Mus musculus Fscb (Fibrous sheath CABYR-binding protein)

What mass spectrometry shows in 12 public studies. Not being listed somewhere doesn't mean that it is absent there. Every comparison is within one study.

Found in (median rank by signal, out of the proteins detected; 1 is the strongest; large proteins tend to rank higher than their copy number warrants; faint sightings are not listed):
* sperm; rank 300 of 4600 (2 studies, 270 to 330)
* testis; rank 1400 of 4800 (6 studies, 1000 to 2900)
* round spermatids; rank 2400 of 5200 (1 study)

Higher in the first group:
* round spermatids vs late diplotene spermatocytes [sorted male germ cells from mouse testis]: quantified only in Round spermatids (n=3)

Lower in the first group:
* Tmem232 knockout vs wild type [sperm from the cauda epididymis of 8-week-old male mice]: 2.8-fold (n=3)
* Mov10l1 conditional knockout vs littermate control [testes of adult mice]: 24-fold (n=5)
* NHWD870 (4 mg/kg, 3 weeks) vs untreated [testis of six-week-old male C57 mice]: 2-fold (n=3)